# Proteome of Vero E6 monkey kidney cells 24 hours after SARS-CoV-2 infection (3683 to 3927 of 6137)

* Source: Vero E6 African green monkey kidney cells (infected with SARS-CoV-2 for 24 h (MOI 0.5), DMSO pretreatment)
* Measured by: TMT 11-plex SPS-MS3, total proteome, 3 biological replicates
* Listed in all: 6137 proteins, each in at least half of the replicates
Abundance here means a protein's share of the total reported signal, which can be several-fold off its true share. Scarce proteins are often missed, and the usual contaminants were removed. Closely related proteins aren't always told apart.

* BOLA3 (BolA family member 3) [A0A0D9RSL9] [84 ppm]
* CASC4 (Cancer susceptibility 4) [A0A0D9RB42] [84 ppm]
* ECD (Ecdysoneless cell cycle regulator) [A0A0D9R8G6] [84 ppm]
* DNAJC3 (DnaJ heat shock protein family (Hsp40) member C3) [A0A0D9RY65] [84 ppm]
* PAF1 (PAF1 homolog, Paf1/RNA polymerase II complex component) [A0A0D9QV45] [84 ppm]
* HSD17B12 (Hydroxysteroid 17-beta dehydrogenase 12) [A0A0D9QZQ5] [84 ppm]
* RHOC (Ras homolog family member C) [A0A0D9S6D4] [84 ppm]
* ISG15 (ISG15 ubiquitin like modifier) [A0A0D9S8Z8] [84 ppm]
* TAF4 (TATA-box binding protein associated factor 4) [A0A0D9RT44] [84 ppm]
* HS1BP3 (HCLS1 binding protein 3) [A0A0D9R6X1] [84 ppm]
* MTMR10 (Myotubularin related protein 10) [A0A0D9R359] [84 ppm]
* SPEN (Spen family transcriptional repressor) [A0A0D9S8H6] [84 ppm]
* SLC20A2 (Phosphate transporter) [A0A0D9RR86] [84 ppm]
* SNX18 (Sorting nexin) [A0A0D9RVM5] [84 ppm]
* CRNKL1 (Crooked neck pre-mRNA splicing factor 1) [A0A0D9RG97] [84 ppm]
* TSEN34 (tRNA-splicing endonuclease subunit Sen34) [A0A0D9S5K0] [84 ppm]
* TWISTNB (TWIST neighbor) [A0A0D9RM70] [84 ppm]
* UBE2G1 (Ubiquitin conjugating enzyme E2 G1) [A0A0D9RL78] [84 ppm]
* NUDT3 (Nudix hydrolase 3) [A0A0D9RBP5] [84 ppm]
* STAT3 (Signal transducer and activator of transcription) [A0A0D9S1T9] [84 ppm]
* AGPAT1 (1-acyl-sn-glycerol-3-phosphate acyltransferase) [A0A0D9RAA8] [84 ppm]
* MRPL44 (Mitochondrial ribosomal protein L44) [A0A0D9R5W1] [84 ppm]
* OXSR1 (Oxidative stress responsive kinase 1) [A0A0D9RPJ4] [84 ppm]
* CUL9 (Cullin 9) [A0A0D9RGV2] [84 ppm]
* SNX17 (Sorting nexin 17) [A0A0D9RBW2] [84 ppm]
* BYSL (Bystin like) [A0A0D9RFX3] [83 ppm]
* DPH5 (Diphthamide biosynthesis 5) [A0A0D9S6M3] [83 ppm]
* NOP9 (NOP9 nucleolar protein) [A0A0D9RTP8] [83 ppm]
* CHMP4C (Charged multivesicular body protein 4C) [A0A0D9RLB1] [83 ppm]
* GINS3 (GINS complex subunit 3) [A0A0D9QXI7] [83 ppm]
* HOMER3 (WH1 domain-containing protein) [A0A0D9QYW0] [83 ppm]
* PAPSS1 (3'-phosphoadenosine 5'-phosphosulfate synthase 1) [A0A0D9QVF0] [83 ppm]
* TENT4B (Terminal nucleotidyltransferase 4B) [A0A0D9QZ97] [83 ppm]
* TRAPPC6B (Trafficking protein particle complex 6B) [A0A0D9RSA7] [83 ppm]
* A0A0D9S558 (Protein misato homolog 1) [83 ppm]
* TMED2 (Transmembrane p24 trafficking protein 2) [A0A0D9S536] [83 ppm]
* HAUS2 (HAUS augmin like complex subunit 2) [A0A0D9R8Z6] [83 ppm]
* FBXO21 (F-box protein 21) [A0A0D9S4C4] [83 ppm]
* TLK2 (Tousled like kinase 2) [A0A0D9QV25] [83 ppm]
* HDHD2 (Haloacid dehalogenase like hydrolase domain containing 2) [A0A0D9RZI4] [83 ppm]
* MVK (Mevalonate kinase) [A0A0D9S370] [83 ppm]
* CNOT3 (CCR4-NOT transcription complex subunit 3) [A0A0D9S5J1] [83 ppm]
* CCNK (Cyclin K) [A0A0D9RDJ9] [83 ppm]
* GNB4 (G protein subunit beta 4) [A0A0D9RKN3] [83 ppm]
* PI4KA (Phosphatidylinositol 4-kinase alpha) [A0A0D9RLF8] [83 ppm]
* KATNA1 (Katanin p60 ATPase-containing subunit A1) [A0A0D9RXC3] [83 ppm]
* BCKDK (Protein-serine/threonine kinase) [A0A0D9R0A5] [83 ppm]
* HAUS8 (HAUS augmin like complex subunit 8) [A0A0D9R042] [83 ppm]
* BDH1 (3-hydroxybutyrate dehydrogenase 1) [A0A0D9R8R9] [83 ppm]
* MMAB (Corrinoid adenosyltransferase) [A0A0D9S365] [83 ppm]
* USP16 (Ubiquitin carboxyl-terminal hydrolase 16) [A0A0D9R9W8] [83 ppm]
* MAPK7 (Mitogen-activated protein kinase) [A0A0D9R6A9] [83 ppm]
* CDC42BPA (Non-specific serine/threonine protein kinase) [A0A0D9RV25] [83 ppm]
* SAP130 (Sin3A associated protein 130) [A0A0D9RWD2] [82 ppm]
* ERCC2 (ERCC excision repair 2, TFIIH core complex helicase subunit) [A0A0D9S1W5] [82 ppm]
* TOE1 (Target of EGR1, exonuclease) [A0A0D9S7G2] [82 ppm]
* PPP2R5A (Serine/threonine-protein phosphatase 2A 56 kDa regulatory subunit) [A0A0D9RS90] [82 ppm]
* POU2F1 (POU domain protein) [A0A0D9REU6] [82 ppm]
* DCLK3 (Doublecortin like kinase 3) [A0A0D9RNS8] [82 ppm]
* GAN (Gigaxonin) [A0A0D9S122] [82 ppm]
* INTS11 (Integrator complex subunit 11) [A0A0D9S8Y6] [82 ppm]
* TTN (Titin) [A0A0D9RKL7] [82 ppm]
* TTC28 (Tetratricopeptide repeat domain 28) [A0A0D9RC91] [82 ppm]
* RETREG3 (Reticulophagy regulator family member 3) [A0A0D9S1P6] [82 ppm]
* NMT2 (Glycylpeptide N-tetradecanoyltransferase) [A0A0D9RKC4] [82 ppm]
* TMEM201 (Transmembrane protein 201) [A0A0D9S8P8] [82 ppm]
* FSD1 (Fibronectin type III and SPRY domain containing 1) [A0A0D9RE07] [82 ppm]
* MTUS2 (Microtubule associated scaffold protein 2) [A0A0D9RZE3] [82 ppm]
* PDCD5 (Programmed cell death 5) [A0A0D9QXQ1] [82 ppm]
* BRAF (B-Raf proto-oncogene, serine/threonine kinase) [A0A0D9R789] [82 ppm]
* PRRC1 (Proline rich coiled-coil 1) [A0A0D9RPM2] [82 ppm]
* A0A0D9R478 (NADH dehydrogenase [ubiquinone] 1 beta subcomplex subunit 4) [82 ppm]
* A0A0D9SC14 (V-SNARE coiled-coil homology domain-containing protein) [82 ppm]
* SPAG5 (Sperm associated antigen 5) [A0A0D9R4H3] [82 ppm]
* BTAF1 (B-TFIID TATA-box binding protein associated factor 1) [A0A0D9R2N4] [82 ppm]
* TMED8 (Transmembrane p24 trafficking protein family member 8) [A0A0D9RHB1] [82 ppm]
* BUD13 (BUD13 homolog) [A0A0D9S382] [82 ppm]
* GNB1 (G protein subunit beta 1) [A0A0D9S8W7] [82 ppm]
* KIN (Kin17 DNA and RNA binding protein) [A0A0D9RLX7] [82 ppm]
* MOB4 (MOB family member 4, phocein) [A0A0D9RG81] [81 ppm]
* A0A0D9RNN8 (Uncharacterized protein) [81 ppm]
* OCIAD1 (OCIA domain containing 1) [A0A0D9RXA7] [81 ppm]
* ALPL (Alkaline phosphatase) [A0A0D9S8B5] [81 ppm]
* TRIM33 (Tripartite motif containing 33) [A0A0D9S688] [81 ppm]
* BAD (BCL2 associated agonist of cell death) [A0A0D9R491] [81 ppm]
* FZD1 (Frizzled class receptor 1) [A0A0D9SCP4] [81 ppm]
* COQ6 (Ubiquinone biosynthesis monooxygenase COQ6, mitochondrial) [A0A0D9RJM1] [81 ppm]
* HSD17B8 (Hydroxysteroid 17-beta dehydrogenase 8) [A0A0D9RAZ3] [81 ppm]
* TEX264 (Testis expressed 264, ER-phagy receptor) [A0A0D9RND7] [81 ppm]
* SLC20A1 (Phosphate transporter) [A0A0D9RW37] [81 ppm]
* CHTF18 (Chromosome transmission fidelity factor 18) [A0A0D9RHW2] [81 ppm]
* USE1 (Unconventional SNARE in the ER 1) [A0A0D9R025] [81 ppm]
* MGAT1 (Mannosyl (alpha-1,3-)-glycoprotein beta-1,2-N-acetylglucosaminyltransferase) [A0A0D9SED3] [81 ppm]
* C17orf80 (Chromosome 17 open reading frame 80) [A0A0D9QWM3] [81 ppm]
* MOSPD2 (Motile sperm domain containing 2) [A0A0D9RR62] [81 ppm]
* MTRF1L (Mitochondrial translational release factor 1 like) [A0A0D9RM16] [81 ppm]
* ERCC3 (ERCC excision repair 3, TFIIH core complex helicase subunit) [A0A0D9RW87] [81 ppm]
* LRRC42 (Leucine rich repeat containing 42) [A0A0D9S779] [81 ppm]
* VPS13A (Vacuolar protein sorting 13 homolog A) [A0A0D9R5Z5] [81 ppm]
* EHBP1 (EH domain binding protein 1) [A0A0D9RQ98] [81 ppm]
* FAM234A (Family with sequence similarity 234 member A) [A0A0D9RKW7] [81 ppm]
* RBM3 (RNA binding motif protein 3) [A0A0D9RLC1] [80 ppm]
* CEMIP (Cell migration inducing hyaluronidase 1) [A0A0D9RRG1] [80 ppm]
* SP1 (Sp1 transcription factor) [A0A0D9QZL9] [80 ppm]
* TAF6 (TATA-box binding protein associated factor 6) [A0A0D9RZ33] [80 ppm]
* MRPL48 (Mitochondrial ribosomal protein L48) [A0A0D9QVM9] [80 ppm]
* OSBPL9 (Oxysterol-binding protein) [A0A0D9S7A9] [80 ppm]
* MSH3 (DNA mismatch repair protein) [A0A0D9RR54] [80 ppm]
* FRMD8 (FERM domain containing 8) [A0A0D9R600] [80 ppm]
* GALNS (Galactosamine (N-acetyl)-6-sulfatase) [A0A0D9S2R0] [80 ppm]
* WDR7 (WD repeat domain 7) [A0A0D9RZX4] [80 ppm]
* NFYC (Nuclear transcription factor Y subunit gamma) [A0A0D9S7M3] [80 ppm]
* C1orf174 (Chromosome 1 open reading frame 174) [A0A0D9S8T9] [80 ppm]
* CNNM4 (Cyclin and CBS domain divalent metal cation transport mediator 4) [A0A0D9RXL3] [80 ppm]
* PRKAR1A (Protein kinase cAMP-dependent type I regulatory subunit alpha) [A0A0D9QW57] [80 ppm]
* AFDN (Afadin, adherens junction formation factor) [A0A0D9RHZ1] [80 ppm]
* NLRX1 (NLR family member X1) [A0A0D9S3U2] [80 ppm]
* WDR76 (WD repeat-containing protein 76) [A0A0D9RAX5] [80 ppm]
* INTS9 (Integrator complex subunit 9) [A0A0D9RTN6] [80 ppm]
* HEBP1 (Heme binding protein 1) [A0A0D9R868] [80 ppm]
* UFSP2 (UFM1 specific peptidase 2) [A0A0D9S2I3] [80 ppm]
* TACC2 (Transforming acidic coiled-coil containing protein 2) [A0A0D9QX68] [80 ppm]
* CTDSPL2 (CTD small phosphatase like 2) [A0A0D9RB48] [80 ppm]
* HPS6 (Hermansky-Pudlak syndrome 6 protein homolog) [A0A0D9SAV3] [80 ppm]
* DPY19L1 (Dpy-19 like C-mannosyltransferase 1) [A0A0D9RQZ2] [80 ppm]
* NPM3 (Nucleophosmin/nucleoplasmin 3) [A0A0D9QZN0] [80 ppm]
* RAB11FIP2 (RAB11 family interacting protein 2) [A0A0D9QXM9] [80 ppm]
* SRPK1 (Protein kinase domain-containing protein) [A0A0D9RCC8] [80 ppm]
* ATXN10 (Ataxin 10) [A0A0D9QZ46] [80 ppm]
* CDC123 (Cell division cycle protein 123 homolog) [A0A0D9RLF5] [80 ppm]
* PSMC3 (Proteasome 26S subunit, ATPase 3) [A0A0D9R0F0] [80 ppm]
* MAPKAP1 (MAPK associated protein 1) [A0A0D9RMG8] [80 ppm]
* TRAPPC12 (Trafficking protein particle complex 12) [A0A0D9R3N2] [79 ppm]
* PLBD2 (Phospholipase B-like) [A0A0D9S479] [79 ppm]
* TAF10 (Transcription initiation factor TFIID subunit 10) [A0A0D9QWF4] [79 ppm]
* ELOF1 (Transcription elongation factor 1 homolog) [A0A0D9R323] [79 ppm]
* RCC1L (RCC1 like) [A0A0D9S091] [79 ppm]
* TMA16 (Translation machinery associated 16 homolog) [A0A0D9S1W2] [79 ppm]
* TRMT61A (tRNA (adenine(58)-N(1))-methyltransferase catalytic subunit TRMT61A) [A0A0D9RCF8] [79 ppm]
* RBM6 (RNA binding motif protein 6) [A0A0D9RPK5] [79 ppm]
* HECTD3 (HECT domain E3 ubiquitin protein ligase 3) [A0A0D9S7G6] [79 ppm]
* CHD1L (Chromodomain helicase DNA binding protein 1 like) [A0A0D9S0K4] [79 ppm]
* SLC12A7 (Solute carrier family 12 member 7) [A0A0D9RXU1] [79 ppm]
* NUBP1 (Nucleotide binding protein 1) [A0A0D9R7X3] [79 ppm]
* RBFA (Ribosome binding factor A) [A0A0D9S083] [79 ppm]
* FAM120B (Family with sequence similarity 120B) [A0A0D9RHC9] [79 ppm]
* UBAP1 (Ubiquitin associated protein 1) [A0A0D9RCC1] [79 ppm]
* ANKRD52 (Ankyrin repeat domain 52) [A0A0D9QYS1] [79 ppm]
* RAB29 (RAB29, member RAS oncogene family) [A0A0D9RQD0] [79 ppm]
* TIGD6 (####Tigger transposable element derived 6) [A0A0D9SEC4] [79 ppm]
* RWDD3 (RWD domain containing 3) [A0A0D9S6P5] [79 ppm]
* CNOT8 (CCR4-NOT transcription complex subunit 8) [A0A0D9REG1] [79 ppm]
* ITPR3 (Inositol 1,4,5-trisphosphate receptor type 3) [A0A0D9RBA7] [79 ppm]
* NME3 (Nucleoside diphosphate kinase) [A0A0D9RGC0] [79 ppm]
* NDC80 (NDC80 kinetochore complex component) [A0A0D9RYE7] [79 ppm]
* CEP76 (Centrosomal protein 76) [A0A0D9RY43] [79 ppm]
* DHX40 (DEAH-box helicase 40) [A0A0D9R0M7] [79 ppm]
* PEF1 (Penta-EF-hand domain containing 1) [A0A0D9S7Y6] [79 ppm]
* MCRIP1 (MAPK regulated corepressor interacting protein 1) [A0A0D9S4M0] [79 ppm]
* SZRD1 (SUZ domain-containing protein) [A0A0D9S8G4] [79 ppm]
* PRICKLE2 (Prickle planar cell polarity protein 2) [A0A0D9RHR1] [79 ppm]
* DDX54 (ATP-dependent RNA helicase DDX54) [A0A0D9S421] [79 ppm]
* SLFN13 (Schlafen family member 13) [A0A0D9R1U0] [79 ppm]
* ANAPC4 (Anaphase-promoting complex subunit 4) [A0A0D9RVR4] [79 ppm]
* CPNE8 (Copine 8) [A0A0D9R4Q8] [79 ppm]
* PSMC3IP (PSMC3 interacting protein) [A0A0D9S1R5] [79 ppm]
* CPSF7 (Cleavage and polyadenylation specific factor 7) [A0A0D9R272] [79 ppm]
* A0A0D9QY57 (Fip1 domain-containing protein) [78 ppm]
* EPN1 (Epsin 1) [A0A0D9S620] [78 ppm]
* SPINDOC (Spindlin interactor and repressor of chromatin binding) [A0A0D9R3H0] [78 ppm]
* RASSF8 (Ras association domain family member 8) [A0A0D9R5V9] [78 ppm]
* NAA38 (N(alpha)-acetyltransferase 38, NatC auxiliary subunit) [A0A0D9RFG1] [78 ppm]
* OXNAD1 (Oxidoreductase NAD binding domain containing 1) [A0A0D9RCD7] [78 ppm]
* FAM98B (Family with sequence similarity 98 member B) [A0A0D9R4G1] [78 ppm]
* PIK3R4 (Phosphoinositide-3-kinase regulatory subunit 4) [A0A0D9RDK0] [78 ppm]
* CYB5B (Cytochrome b5 type B) [A0A0D9QVW6] [78 ppm]
* INTS10 (Integrator complex subunit 10) [A0A0D9RVX5] [78 ppm]
* VPS18 (VPS18 core subunit of CORVET and HOPS complexes) [A0A0D9R5I6] [78 ppm]
* DAB2 (DAB adaptor protein 2) [A0A0D9RWJ1] [78 ppm]
* GEMIN6 (Gem nuclear organelle associated protein 6) [A0A0D9RIR2] [78 ppm]
* SMARCD1 (SWI/SNF related, matrix associated, actin dependent regulator of chromatin, subfamily d, member 1) [A0A0D9R103] [78 ppm]
* TAOK3 (TAO kinase 3) [A0A0D9S4E3] [78 ppm]
* A0A0D9R3D9 (DHR-2 domain-containing protein) [78 ppm]
* SYNRG (Synergin gamma) [A0A0D9R1C3] [78 ppm]
* RBM15 (RNA binding motif protein 15) [A0A0D9S6H4] [78 ppm]
* PRKAG2 (Protein kinase AMP-activated non-catalytic subunit gamma 2) [A0A0D9R2P0] [78 ppm]
* AAR2 (AAR2 splicing factor) [A0A0D9RCD9] [78 ppm]
* PPP2R2C (Serine/threonine-protein phosphatase 2A 55 kDa regulatory subunit B) [A0A0D9RUA0] [78 ppm]
* TRAFD1 (TRAF-type zinc finger domain containing 1) [A0A0D9S3U5] [78 ppm]
* PAIP1 (Poly(A) binding protein interacting protein 1) [A0A0D9RW18] [78 ppm]
* TSPYL5 (TSPY like 5) [A0A0D9SB92] [78 ppm]
* DBR1 (Debranching RNA lariats 1) [A0A0D9REZ3] [78 ppm]
* FAH (Fumarylacetoacetase) [A0A0D9RRD2] [78 ppm]
* PITHD1 (PITH domain containing 1) [A0A0D9S888] [78 ppm]
* MRPL43 (Mitochondrial ribosomal protein L43) [A0A0D9QZS8] [77 ppm]
* MRPL22 (Mitochondrial ribosomal protein L22) [A0A0D9RED4] [77 ppm]
* KATNAL1 (Multifunctional fusion protein) [A0A0D9RZD9] [77 ppm]
* TBC1D2 (TBC1 domain family member 2) [A0A0D9RF58] [77 ppm]
* A0A0D9SBA0 (Large ribosomal subunit protein bL33m) [77 ppm]
* LZIC (Leucine zipper and CTNNBIP1 domain containing) [A0A0D9S8P4] [77 ppm]
* ESS2 (Ess-2 splicing factor homolog) [A0A0D9RGF1] [77 ppm]
* LNPEP (Leucyl and cystinyl aminopeptidase) [A0A0D9RP61] [77 ppm]
* FERMT1 (Fermitin family member 1) [A0A0D9RM20] [77 ppm]
* PTPN13 (Protein tyrosine phosphatase non-receptor type 13) [A0A0D9QWE5] [77 ppm]
* SEL1L (SEL1L adaptor subunit of ERAD E3 ubiquitin ligase) [A0A0D9RGU1] [77 ppm]
* DTL (Denticleless E3 ubiquitin protein ligase homolog) [A0A0D9RS86] [77 ppm]
* FOLR1 (Folate receptor alpha) [A0A0D9QVZ4] [77 ppm]
* DHX32 (DEAH-box helicase 32 (putative)) [A0A0D9QWT7] [77 ppm]
* HINFP (Histone H4 transcription factor) [A0A0D9S3T3] [76 ppm]
* UEVLD (UEV and lactate/malate dehyrogenase domains) [A0A0D9QYD9] [76 ppm]
* DDX20 (DEAD-box helicase 20) [A0A0D9S6F5] [76 ppm]
* SEC24B (SEC24 homolog B, COPII coat complex component) [A0A0D9QVB4] [76 ppm]
* RPIA (Ribose 5-phosphate isomerase A) [A0A0D9RV42] [76 ppm]
* SURF1 (SURF1-like protein) [A0A0D9RRS6] [76 ppm]
* PPM1A (Protein phosphatase, Mg2+/Mn2+ dependent 1A) [A0A0D9RNZ6] [76 ppm]
* USP11 (Ubiquitin carboxyl-terminal hydrolase) [A0A0D9RMH3] [76 ppm]
* MRPL17 (Mitochondrial ribosomal protein L17) [A0A0D9QWH0] [76 ppm]
* GPD2 (Glycerol-3-phosphate dehydrogenase) [A0A0D9RTU2] [76 ppm]
* PQBP1 (Polyglutamine binding protein 1) [A0A0D9RL41] [76 ppm]
* MTRES1 (Mitochondrial transcription rescue factor 1) [A0A0D9RQS7] [76 ppm]
* TBPL2 (TATA-box binding protein like 2) [A0A0D9RQ33] [76 ppm]
* A0A0D9RQD4 (Protein kinase domain-containing protein) [76 ppm]
* SGTB (Small glutamine rich tetratricopeptide repeat containing beta) [A0A0D9RTS3] [76 ppm]
* CPQ (Carboxypeptidase Q) [A0A0D9RIY3] [76 ppm]
* TMEM245 (Transmembrane protein 245) [A0A0D9RGD4] [76 ppm]
* CDK7 (Cyclin dependent kinase 7) [A0A0D9RTG8] [76 ppm]
* NSRP1 (Nuclear speckle splicing regulatory protein 1) [A0A0D9R3D2] [76 ppm]
* NT5DC3 (5'-nucleotidase domain containing 3) [A0A0D9S212] [76 ppm]
* A0A0D9S6T5 (GB1/RHD3-type G domain-containing protein) [76 ppm]
* TXNL4A (Thioredoxin like 4A) [A0A0D9S080] [76 ppm]
* PPM1F (Protein phosphatase, Mg2+/Mn2+ dependent 1F) [A0A0D9RMN8] [76 ppm]
* A0A0D9R3J0 (SWI/SNF related, matrix associated, actin dependent regulator of chromatin, subfamily a, member 4) [76 ppm]
* PACSIN1 (Protein kinase C and casein kinase substrate in neurons 1) [A0A0D9RBP8] [76 ppm]
* AGRN (Agrin) [A0A0D9S8Z7] [76 ppm]
* PODXL (Podocalyxin) [A0A0D9RBA3] [76 ppm]
* PSMG4 (Proteasome assembly chaperone 4) [A0A0D9R4I2] [76 ppm]
* HECTD4 (HECT domain E3 ubiquitin protein ligase 4) [A0A0D9S3V1] [76 ppm]
* LRP8 (LDL receptor related protein 8) [A0A0D9S786] [76 ppm]
* KIF4B (Kinesin family member 4B) [A0A0D9SEC6] [76 ppm]
* CWC22 (CWC22 spliceosome associated protein homolog) [A0A0D9RKG1] [76 ppm]
* HAUS5 (HAUS augmin like complex subunit 5) [A0A0D9QWM9] [76 ppm]
* A0A0D9RSJ9 (Eukaryotic translation initiation factor 4E binding protein 1) [76 ppm]
* UTP25 (UTP25 small subunit processor component) [A0A0D9RRX4] [76 ppm]
* GET4 (Guided entry of tail-anchored proteins factor 4) [A0A0D9RY83] [76 ppm]
* DPF2 (Double PHD fingers 2) [A0A0D9R5Y4] [76 ppm]